## Bcat1 Branched-chain-amino-acid aminotransferase, cytosolic in Rattus norvegicus

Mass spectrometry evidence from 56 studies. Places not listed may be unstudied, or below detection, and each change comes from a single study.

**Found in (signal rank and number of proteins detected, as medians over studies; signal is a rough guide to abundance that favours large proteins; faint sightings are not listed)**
  trigeminal ganglion; no. 340 of 4800 (1 study)
  spinal dorsal horn; no. 220 of 1700 (1 study)
  spinal cord; no. 410 of 5500 (4 studies, 240 to 990)
  RCS cells; no. 490 of 3400 (1 study)
  oligodendrocyte precursor cells; no. 490 of 3400 (1 study)
  cerebellar white matter; no. 670 of 4900 (1 study)
  retina; no. 230 of 520 (2 studies, 200 to 270)
  brain; no. 580 of 3000 (8 studies, middle half 440 to 690)
  medial amygdala; no. 720 of 4500 (1 study)
  NR8383 cells; no. 660 of 3700 (2 studies, 390 to 940)
  bone marrow mesenchymal stromal cells; no. 990 of 7300 (1 study)
  nucleus accumbens; no. 1000 of 5900 (2 studies, 550 to 1500)
  NR8383 macrophages; no. 490 of 1300 (1 study)
  frontal cortex; no. 1100 of 5800 (2 studies, 360 to 1800)
  medial prefrontal cortex; no. 1000 of 4500 (1 study)
  hippocampus; no. 990 of 4200 (10 studies, middle half 560 to 1300)
  neocortex; no. 970 of 3300 (1 study)
  cortical neurons; no. 990 of 3300 (2 studies, 940 to 1000)
  cerebral cortex; no. 1200 of 3900 (1 study)
  lateral septum; no. 1200 of 3800 (1 study)
  cerebellum molecular layer; no. 1500 of 5100 (1 study)
  visual cortex; no. 920 of 1900 (1 study)
  cardiac fibroblasts; no. 1100 of 2800 (1 study)
  ependymal cells; no. 760 of 1100 (1 study)
  neurointermediate lobe of pituitary; no. 2100 of 7400 (2 studies, 1900 to 2300)
  cardiomyocyte-neuron co-culture; no. 1400 of 2500 (1 study)
  cochlea; no. 1400 of 2000 (1 study)
  cardiomyocytes; no. 1800 of 3500 (2 studies, 1600 to 2100)
  astrocytes; no. 1900 of 3700 (1 study)
  heart primordium; no. 4100 of 7200 (1 study)

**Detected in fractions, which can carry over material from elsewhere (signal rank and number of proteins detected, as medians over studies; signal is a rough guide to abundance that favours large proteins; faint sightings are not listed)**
  prefrontal cortex, cytosol; no. 340 of 1200 (2 studies)
  cultured neurons, membranes; no. 630 of 2300 (1 study)

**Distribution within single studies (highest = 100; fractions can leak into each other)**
  brain 100
  tumor cell spheroids 100, angiotumoroids 46, microvascular fragment spheroids 36

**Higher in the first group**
  Tbx18 transduction vs GFP transduction, in neonatal rat ventricular myocytes in culture: 2.5-fold (n=5)
  iE-DAP (24 h) vs untreated, in rat alveolar macrophage NR8383 cells: 1.9-fold (n=4)

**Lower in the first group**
  angiotumoroid (tumor cells plus microvascular fragments) vs tumor cell spheroid, in angiotumoroids of primary rat breast tumor cells co-cultured with adipose-derived microvascular fragments in low-attachment culture vs spheroids of primary rat breast tumor cells grown in low-attachment culture: 2.2-fold (n=4)

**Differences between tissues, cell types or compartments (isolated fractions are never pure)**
  brain vs liver, in Rattus norvegicus: quantified only in brain (n=3)
  cardiac fibroblasts vs cardiomyocytes, in Rattus norvegicus: 1.8-fold higher (n=3)
  liver vs brain, in Rattus norvegicus: quantified only in brain (n=8, technical repeats)